sec65 – Signal recognition particle sec65 subunit, Schizosaccharomyces pombe

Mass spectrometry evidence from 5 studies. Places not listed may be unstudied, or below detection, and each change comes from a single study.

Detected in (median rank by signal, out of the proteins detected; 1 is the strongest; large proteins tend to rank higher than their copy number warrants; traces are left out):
cultured cells [#1300 of 2400 (3 studies, 1200 to 1400)]

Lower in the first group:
phosphate-free medium for 8 h vs before starvation — Schizosaccharomyces pombe whole-cell lysates — 1.3×
phosphate-free medium for 12 h vs before starvation — Schizosaccharomyces pombe whole-cell lysates — 1.4×
phosphate-free medium for 24 h vs before starvation — Schizosaccharomyces pombe whole-cell lysates — 1.6×
phosphate starvation for 12 h vs phosphate-replete medium — culture medium of Schizosaccharomyces pombe cells grown in defined synthetic medium for 12 h — 1.8× (n=3)